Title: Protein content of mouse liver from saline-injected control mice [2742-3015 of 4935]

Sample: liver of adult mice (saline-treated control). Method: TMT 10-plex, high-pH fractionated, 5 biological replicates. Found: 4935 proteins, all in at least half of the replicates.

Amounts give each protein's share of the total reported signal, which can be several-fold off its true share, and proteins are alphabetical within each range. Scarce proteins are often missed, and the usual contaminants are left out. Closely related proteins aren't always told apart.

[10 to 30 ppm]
Symbol	Accession	Name
Aamdc	Q8R0P4	Mth938 domain-containing protein
Aars2	Q14CH7	Alanine--tRNA ligase, mitochondrial
Abhd6	Q8R2Y0	Monoacylglycerol lipase ABHD6
Abraxas2	Q3TCJ1	BRISC complex subunit Abraxas 2
Acot9/Acot10	Q9R0X4	Acyl-coenzyme A thioesterase 9, mitochondrial
Ado	Q6PDY2	2-aminoethanethiol dioxygenase
Afg1l	Q3V384	AFG1-like ATPase
Aga	Q64191	N(4)-(beta-N-acetylglucosaminyl)-L-asparaginase
Ahsa2	Q8N9S3	Activator of 90 kDa heat shock protein ATPase homolog 2
Akap12	Q9WTQ5	A-kinase anchor protein 12
Amdhd2	Q8JZV7	N-acetylglucosamine-6-phosphate deacetylase
Ank1	Q02357	Ankyrin-1
Ap1s1	P61967	AP-1 complex subunit sigma-1A
Ap3s1	Q9DCR2	AP-3 complex subunit sigma-1
Apoa5	Q8C7G5	Apolipoprotein A-V
Apom	Q9Z1R3	Apolipoprotein M
Apoo	Q9DCZ4	MICOS complex subunit Mic26
Aqp1	Q02013	Aquaporin-1
Arfgap1	Q9EPJ9	ADP-ribosylation factor GTPase-activating protein 1
Arfgef1	G3X9K3	Brefeldin A-inhibited guanine nucleotide-exchange protein 1
Arhgap5	P97393	Rho GTPase-activating protein 5
Arhgef1	Q61210	Rho guanine nucleotide exchange factor 1
Armt1	A6H630	Damage-control phosphatase ARMT1
Atp6v1g1	Q9CR51	V-type proton ATPase subunit G 1
Atpaf2	Q91YY4	ATP synthase mitochondrial F1 complex assembly factor 2
Babam1	Q3UI43	BRISC and BRCA1-A complex member 1
Babam2	Q8K3W0	BRISC and BRCA1-A complex member 2
Bag6	Q9Z1R2	Large proline-rich protein BAG6
Basp1	Q91XV3	Brain acid soluble protein 1
Bax	Q07813	Apoptosis regulator BAX
Bgn	P28653	Biglycan
Bpnt2	Q80V26	Golgi-resident adenosine 3',5'-bisphosphate 3'-phosphatase
Brap	Q99MP8	BRCA1-associated protein
Bsdc1	Q80Y55	BSD domain-containing protein 1
Btd	Q8CIF4	Biotinidase
C8b	Q8BH35	Complement component C8 beta chain
C8g	Q8VCG4	Complement component C8 gamma chain
Cad	B2RQC6	Multifunctional protein CAD
Capg	P24452	Macrophage-capping protein
Carm1	Q9WVG6	Histone-arginine methyltransferase CARM1
Cask	O70589	Peripheral plasma membrane protein CASK
Cbx1	P83917	Chromobox protein homolog 1
Ccdc90b	Q8C3X2	Coiled-coil domain-containing protein 90B, mitochondrial
Ccz1	Q8C1Y8	Vacuolar fusion protein CCZ1 homolog
Cd38	P56528	ADP-ribosyl cyclase/cyclic ADP-ribose hydrolase 1
Cdkn2c	Q60772	Cyclin-dependent kinase 4 inhibitor C
Chac2	Q9CQG1	Putative glutathione-specific gamma-glutamylcyclotransferase 2
Chchd2	Q9D1L0	Coiled-coil-helix-coiled-coil-helix domain-containing protein 2
Chid1	Q922Q9	Chitinase domain-containing protein 1
Chkb	O55229	Choline/ethanolamine kinase
Chmp5	Q9D7S9	Charged multivesicular body protein 5
Cisd3	B1AR13	CDGSH iron-sulfur domain-containing protein 3, mitochondrial
Clec3b	P43025	Tetranectin
Cnp	P16330	2',3'-cyclic-nucleotide 3'-phosphodiesterase
Cog2	Q921L5	Conserved oligomeric Golgi complex subunit 2
Cog7	Q3UM29	Conserved oligomeric Golgi complex subunit 7
Commd2	Q8BXC6	COMM domain-containing protein 2
Csnk2b	P67871	Casein kinase II subunit beta
Ctnnbl1	Q9CWL8	Beta-catenin-like protein 1
Cygb	Q9CX80	Cytoglobin
Cyp20a1	Q8BKE6	Cytochrome P450 20A1
Cyp3a16	Q64481	Cytochrome P450 3A16
Dcakd	Q8BHC4	Dephospho-CoA kinase domain-containing protein
Ddx39a	Q8VDW0	ATP-dependent RNA helicase DDX39A
Ddx3y	Q62095	ATP-dependent RNA helicase DDX3Y
Dhrs3	O88876	Short-chain dehydrogenase/reductase 3
Dis3	Q9CSH3	Exosome complex exonuclease RRP44
Dmac1	Q9CQ00	Distal membrane-arm assembly complex protein 1
Dnajb1	Q9QYJ3	DnaJ homolog subfamily B member 1
Dtd1	Q9DD18	D-aminoacyl-tRNA deacylase 1
Dtymk	P97930	Thymidylate kinase
Dusp23	Q6NT99	Dual specificity protein phosphatase 23
Efr3a	Q8BG67	Protein EFR3 homolog A
Ei24	Q61070	Etoposide-induced protein 2.4
Eif2b5	Q8CHW4	Translation initiation factor eIF2B subunit epsilon
Eif2d	Q61211	Eukaryotic translation initiation factor 2D
Elovl2	Q9JLJ4	Very long chain fatty acid elongase 2
Elp1	Q7TT37	Elongator complex protein 1
Elp2	Q91WG4	Elongator complex protein 2
Elp3	Q9CZX0	Elongator complex protein 3
Emc4	Q9CZX9	ER membrane protein complex subunit 4
Erg28	Q9ERY9	Ergosterol biosynthetic protein 28 homolog
Ermp1	Q3UVK0	Endoplasmic reticulum metallopeptidase 1
Ero1b	Q8R2E9	ERO1-like protein beta
Etfrf1	Q91V16	Electron transfer flavoprotein regulatory factor 1
Evi5	P97366	Ecotropic viral integration site 5 protein
Exoc5	Q3TPX4	Exocyst complex component 5
F11r	O88792	Junctional adhesion molecule A
F5	O88783	Coagulation factor V
Fabp7	P51880	Fatty acid-binding protein, brain
Fars2	Q99M01	Phenylalanine--tRNA ligase, mitochondrial
Fbxo6	Q9QZN4	F-box only protein 6
Fcgrt	Q61559	IgG receptor FcRn large subunit p51
Fcho2	Q3UQN2	F-BAR domain only protein 2
Fip1l1	Q9D824	Pre-mRNA 3'-end-processing factor FIP1
Fn3krp	Q8K274	Ketosamine-3-kinase
FRRS1	Q8K385	Ferric-chelate reductase 1
Gadd45gip1	Q9CR59	Large ribosomal subunit protein mL64
Gatm	Q9D964	Glycine amidinotransferase, mitochondrial
Gcc2	Q8CHG3	GRIP and coiled-coil domain-containing protein 2
Gnl1	P36916	Guanine nucleotide-binding protein-like 1
Golph3	Q9CRA5	Golgi phosphoprotein 3
Grb7	Q03160	Growth factor receptor-bound protein 7
Gsk3b	Q9WV60	Glycogen synthase kinase-3 beta
Gucy1a1	Q9ERL9	Guanylate cyclase soluble subunit alpha-1
Hax1	O35387	HCLS1-associated protein X-1
Hbs1l	Q69ZS7	HBS1-like protein
Heatr5b	Q8C547	HEAT repeat-containing protein 5B
Herc4	Q6PAV2	Probable E3 ubiquitin-protein ligase HERC4
Hexim1	Q8R409	Protein HEXIM1
Hmox1	P14901	Heme oxygenase 1
Hook2	Q7TMK6	Protein Hook homolog 2
Hrg	Q9ESB3	Histidine-rich glycoprotein
Hsd3b7	Q9EQC1	3 beta-hydroxysteroid dehydrogenase type 7
Hspa14	Q99M31	Heat shock 70 kDa protein 14
Ifi204	P0DOV2	Interferon-activable protein 204
Inpp5f	Q8CDA1	Phosphatidylinositide phosphatase SAC2
Isca2	Q9DCB8	Iron-sulfur cluster assembly 2 homolog, mitochondrial
Itgav	P43406	Integrin alpha-V
Itih3	Q61704	Inter-alpha-trypsin inhibitor heavy chain H3
Kctd12	Q6WVG3	BTB/POZ domain-containing protein KCTD12
Kif13a	Q9EQW7	Kinesin-like protein KIF13A
Kif1c	O35071	Kinesin-like protein KIF1C
Kpna6	O35345	Importin subunit alpha-7
Krt7	Q9DCV7	Keratin, type II cytoskeletal 7
Lamtor3	O88653	Ragulator complex protein LAMTOR3
Lclat1	Q3UN02	Lysocardiolipin acyltransferase 1
Ldlr	P35951	Low-density lipoprotein receptor
Ldlrap1	Q8C142	Low density lipoprotein receptor adapter protein 1
Lgals8	Q9JL15	Galectin-8
Lipt1	Q8VCM4	Lipoyl amidotransferase LIPT1, mitochondrial
Lnpk	Q7TQ95	Endoplasmic reticulum junction formation protein lunapark
Lrrfip2	Q91WK0	Leucine-rich repeat flightless-interacting protein 2
Macrod1	Q922B1	ADP-ribose glycohydrolase MACROD1
Memo1	Q91VH6	Protein MEMO1
Mgat1	P27808	Alpha-1,3-mannosyl-glycoprotein 2-beta-N-acetylglucosaminyltransferase
Mindy1	Q76LS9	Ubiquitin carboxyl-terminal hydrolase MINDY-1
Mlxipl	Q99MZ3	Carbohydrate-responsive element-binding protein
Mpdz	Q8VBX6	Multiple PDZ domain protein
Mrpl10	Q3TBW2	Large ribosomal subunit protein uL10m
Mrpl19	Q9D338	Large ribosomal subunit protein bL19m
Mrpl20	Q9CQL4	Large ribosomal subunit protein bL20m
Mrpl40	Q9Z2Q5	Large ribosomal subunit protein mL40
Mrpl47	Q8K2Y7	Large ribosomal subunit protein uL29m
Mrps16	Q9CPX7	Small ribosomal subunit protein bS16m
Mrps17	Q9CQE3	Small ribosomal subunit protein uS17m
Mrps33	Q9D2R8	Small ribosomal subunit protein mS33
Mtif2	Q91YJ5	Translation initiation factor IF-2, mitochondrial
Mtm1	Q9Z2C5	Myotubularin
Mvb12a	Q78HU3	Multivesicular body subunit 12A
Myh11	O08638	Myosin-11
Nagk	Q9QZ08	N-acetyl-D-glucosamine kinase
Ndufaf7	Q9CWG8	Protein arginine methyltransferase NDUFAF7, mitochondrial
Ngp	O08692	Neutrophilic granule protein
Nhp2	Q9CRB2	H/ACA ribonucleoprotein complex subunit 2
Nin	Q61043	Ninein
Ninj1	O70131	Ninjurin-1
Nmnat1	Q9EPA7	Nicotinamide/nicotinic acid mononucleotide adenylyltransferase 1
Nmt2	O70311	Glycylpeptide N-tetradecanoyltransferase 2
Nudcd1	Q6PIP5	NudC domain-containing protein 1
Nudt2	P56380	Bis(5'-nucleosyl)-tetraphosphatase [asymmetrical]
Nudt4	Q8R2U6	Diphosphoinositol polyphosphate phosphohydrolase 2
Nudt9	Q8BVU5	ADP-ribose pyrophosphatase, mitochondrial
Nup107	Q8BH74	Nuclear pore complex protein Nup107
Nup160	Q9Z0W3	Nuclear pore complex protein Nup160
Ociad2	Q9D8W7	OCIA domain-containing protein 2
Odr4	Q4PJX1	Protein odr-4 homolog
Orm1	Q60590	Alpha-1-acid glycoprotein 1
Oxnad1	Q8VE38	Oxidoreductase NAD-binding domain-containing protein 1
P03987	P03987	Ig gamma-3 chain C region
Pafah1b3	Q61205	Platelet-activating factor acetylhydrolase IB subunit alpha1
Pank3	Q8R2W9	Pantothenate kinase 3
Parp14	Q2EMV9	Protein mono-ADP-ribosyltransferase PARP14
Pbrm1	Q8BSQ9	Protein polybromo-1
Pdk2	Q9JK42	[Pyruvate dehydrogenase (acetyl-transferring)] kinase isozyme 2, mitochondrial
Pelo	Q80X73	Protein pelota homolog
Pex16	Q91XC9	Peroxisomal membrane protein PEX16
Pex26	Q8BGI5	Peroxisome assembly protein 26
Pgam5	Q8BX10	Serine/threonine-protein phosphatase PGAM5, mitochondrial
Pld1	Q9Z280	Phospholipase D1
Plscr1	Q9JJ00	Phospholipid scramblase 1
Plvap	Q91VC4	Plasmalemma vesicle-associated protein
Ppil2	Q9D787	RING-type E3 ubiquitin-protein ligase PPIL2
Ppm1b	P36993	Protein phosphatase 1B
Ppp1r2	Q9DCL8	Protein phosphatase inhibitor 2
Prpf3	Q922U1	U4/U6 small nuclear ribonucleoprotein Prp3
Prpf31	Q8CCF0	U4/U6 small nuclear ribonucleoprotein Prp31
Prpf4	Q9DAW6	U4/U6 small nuclear ribonucleoprotein Prp4
Prps2	Q9CS42	Ribose-phosphate pyrophosphokinase 2
Prune1	Q8BIW1	Exopolyphosphatase PRUNE1
Psmb10	O35955	Proteasome subunit beta type-10
Ptprf	A2A8L5	Receptor-type tyrosine-protein phosphatase F
Pum2	Q80U58	Pumilio homolog 2
Pus10	Q9D3U0	tRNA pseudouridine synthase Pus10
Rab12	P35283	Ras-related protein Rab-12
Rab24	P35290	Ras-related protein Rab-24
Rab3gap1	Q80UJ7	Rab3 GTPase-activating protein catalytic subunit
Rab5a	Q9CQD1	Ras-related protein Rab-5A
Rabac1	Q9Z0S9	Prenylated Rab acceptor protein 1
Ralb	Q9JIW9	Ras-related protein Ral-B
Ranbp3	Q9CT10	Ran-binding protein 3
Rbbp6	P97868	E3 ubiquitin-protein ligase RBBP6
Rbm3	O89086	RNA-binding protein 3
Rbmx	Q9WV02	RNA-binding motif protein, X chromosome
Rcc1	Q8VE37	Regulator of chromosome condensation
Rela	Q04207	Transcription factor p65
Rnf5	O35445	E3 ubiquitin-protein ligase RNF5
Rras	P10833	Ras-related protein R-Ras
Sart3	Q9JLI8	Spliceosome associated factor 3, U4/U6 recycling protein
Sdc4	O35988	Syndecan-4
Sdf2	Q9DCT5	Stromal cell-derived factor 2
Sdr39u1	Q5M8N4	Epimerase family protein SDR39U1
Seh1l	Q8R2U0	Nucleoporin SEH1
Sephs1	Q8BH69	Selenide, water dikinase 1
Serhl	Q9EPB5	Serine hydrolase-like protein
Serpina3n	Q91WP6	Serine protease inhibitor A3N
Sf3a2	Q62203	Splicing factor 3A subunit 2
Sh3glb2	Q8R3V5	Endophilin-B2
Slc12a7	Q9WVL3	Solute carrier family 12 member 7
Slc20a2	Q80UP8	Sodium-dependent phosphate transporter 2
Slc25a23	Q6GQS1	Mitochondrial adenyl nucleotide antiporter SLC25A23
Slc25a4	P48962	ADP/ATP translocase 1
Slc35a3	Q8R1T4	UDP-N-acetylglucosamine transporter
Slc4a4	O88343	Electrogenic sodium bicarbonate cotransporter 1
Slc6a12	P31651	Sodium- and chloride-dependent betaine transporter
Smpdl3a	P70158	Cyclic GMP-AMP phosphodiesterase SMPDL3A
Snca	O55042	Alpha-synuclein
Snrpb/Snrpn	P27048	Small nuclear ribonucleoprotein-associated protein B
Snrpc	Q62241	U1 small nuclear ribonucleoprotein C
Sod3	O09164	Extracellular superoxide dismutase [Cu-Zn]
Sorbs3	Q9R1Z8	Vinexin
Srp9	P49962	Signal recognition particle 9 kDa protein
Stab2	Q8R4U0	Stabilin-2
Stx8	O88983	Syntaxin-8
Surf4	Q64310	Surfeit locus protein 4
Szrd1	Q6NXN1	SUZ RNA-binding domain-containing
Taco1	Q8K0Z7	Translational activator of cytochrome c oxidase 1
Tbc1d9b	Q5SVR0	TBC1 domain family member 9B
Tbcb	Q9D1E6	Tubulin-folding cofactor B
Thoc1	Q8R3N6	THO complex subunit 1
Thtpa	Q8JZL3	Thiamine-triphosphatase
Timm17b	Q9Z0V7	Mitochondrial import inner membrane translocase subunit Tim17-B
Timm23	Q9WTQ8	Mitochondrial import inner membrane translocase subunit Tim23
Tm7sf2	Q71KT5	Delta(14)-sterol reductase TM7SF2
Tmem38b	Q9DAV9	Trimeric intracellular cation channel type B
Tmsb4x	P20065	Thymosin beta-4
Tns3	Q5SSZ5	Tensin-3
Tomm34	Q9CYG7	Mitochondrial import receptor subunit TOM34
Tpk1	Q9R0M5	Thiamine pyrophosphokinase 1
Tra2a	Q6PFR5	Transformer-2 protein homolog alpha
Tradd	Q3U0V2	Tumor necrosis factor receptor type 1-associated DEATH domain protein
Tram1	Q91V04	Translocating chain-associated membrane protein 1
Trappc11	B2RXC1	Trafficking protein particle complex subunit 11
Triobp	Q99KW3	TRIO and F-actin-binding protein
Tsnax	Q9QZE7	Translin-associated protein X
Ttyh2	Q3TH73	Protein tweety homolog 2
Tuba8	Q9JJZ2	Tubulin alpha-8 chain
Tut7	Q5BLK4	Terminal uridylyltransferase 7
Ube3c	Q80U95	Ubiquitin-protein ligase E3C
Ubl4a	P21126	Ubiquitin-like protein 4A
Usp19	Q3UJD6	Ubiquitin carboxyl-terminal hydrolase 19
Vcpip1	Q8CDG3	Deubiquitinating protein VCPIP1
Vps18	Q8R307	Vacuolar protein sorting-associated protein 18 homolog
Vps33a	Q9D2N9	Vacuolar protein sorting-associated protein 33A
Washc1	Q8VDD8	WASH complex subunit 1
Wdr26	Q8C6G8	WD repeat-containing protein 26
Wipi2	Q80W47	WD repeat domain phosphoinositide-interacting protein 2
Xpo5	Q924C1	Exportin-5
Zbp1	Q9QY24	Z-DNA-binding protein 1
Zfr	O88532	Zinc finger RNA-binding protein
Zfyve1	Q810J8	Zinc finger FYVE domain-containing protein 1
Zfyve16	Q80U44	Zinc finger FYVE domain-containing protein 16
Znf326	O88291	DBIRD complex subunit ZNF326
Zzef1	Q5SSH7	Zinc finger ZZ-type and EF-hand domain-containing protein 1